**Calreticulin-3 (Calr3) in Mus musculus [Q9D9Q6]**

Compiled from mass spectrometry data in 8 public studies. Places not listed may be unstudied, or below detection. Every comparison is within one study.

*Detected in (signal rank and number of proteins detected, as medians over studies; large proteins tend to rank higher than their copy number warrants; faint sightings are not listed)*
testis; no. 950 of 4400 (5 studies, 870 to 1700)
round spermatids; no. 1600 of 6100 (2 studies, 1300 to 2000)

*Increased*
sorted male germ cells from mouse testis; round spermatids vs late diplotene spermatocytes: 55x (n=3)

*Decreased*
testis of 11-month-old male mice; human aromatase overexpression (AROM+) vs wild type: 5.7x (n=3)
testis of six-week-old male C57 mice; NHWD870 (4 mg/kg, 3 weeks) vs untreated: 1.5x (n=3)